# GBLP – Small ribosomal subunit protein RACK1, Chlamydomonas reinhardtii

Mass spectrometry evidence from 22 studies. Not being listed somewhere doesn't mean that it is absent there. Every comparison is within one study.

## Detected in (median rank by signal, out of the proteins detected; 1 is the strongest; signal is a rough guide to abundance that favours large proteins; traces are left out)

cultured cells | no. 86 of 2600 (18 studies, middle half 75 to 150)

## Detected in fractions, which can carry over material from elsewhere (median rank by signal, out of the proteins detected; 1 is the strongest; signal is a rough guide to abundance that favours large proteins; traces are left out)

cultured cells, membranes | no. 75 of 1800 (1 study)
cultured cells, thylakoids | no. 120 of 2200 (1 study)
cultured cells, culture medium | no. 200 of 690 (1 study)
cilia | no. 320 of 1100 (1 study)

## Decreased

Chlamydomonas reinhardtii CC-4349 cells grown photoautotrophically | very low CO2 (24 h) vs high CO2, in wild type | 2.1x (n=6)